Bos taurus Charged multivesicular body protein 3 (CHMP3)

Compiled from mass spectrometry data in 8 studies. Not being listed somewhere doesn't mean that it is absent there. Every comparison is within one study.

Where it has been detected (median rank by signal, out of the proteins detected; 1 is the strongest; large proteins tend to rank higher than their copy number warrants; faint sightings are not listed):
  submandibular gland — no. 1600 of 3100 (1 study)
  myoblasts — no. 2200 of 4800 (1 study)
  MDBK cells — no. 2100 of 3100 (1 study)
  MDBK cells (Bos taurus with Caprine alphaherpesvirus 1) — no. 2100 of 3100 (1 study)
  arcuate nucleus — no. 2700 of 4300 (1 study)
  anterior pituitary — no. 2600 of 3800 (1 study)
  kidney — no. 3100 of 5200 (1 study)

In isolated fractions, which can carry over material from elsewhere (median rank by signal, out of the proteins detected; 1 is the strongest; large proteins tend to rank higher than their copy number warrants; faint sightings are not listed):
  rod outer segments, membranes — no. 400 of 2900 (1 study)
  seminal plasma, extracellular vesicles — no. 410 of 1800 (1 study)